Phosphoglycerate kinase (pgk1) in Xenopus laevis [Q6DD48]

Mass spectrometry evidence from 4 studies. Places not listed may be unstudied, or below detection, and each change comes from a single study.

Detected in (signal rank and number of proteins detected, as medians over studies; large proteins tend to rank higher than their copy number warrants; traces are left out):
* oocytes | no. 40 of 5100 (1 study)
* animal cap blastomeres | no. 66 of 740 (1 study)

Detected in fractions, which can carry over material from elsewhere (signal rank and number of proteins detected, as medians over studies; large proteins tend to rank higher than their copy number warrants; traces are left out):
* egg extract, chromatin | no. 340 of 1200 (1 study)

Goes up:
* sperm chromatin re-isolated from Xenopus laevis egg extract; UV-C irradiated DNA vs untreated DNA: 3.3-fold (n=4)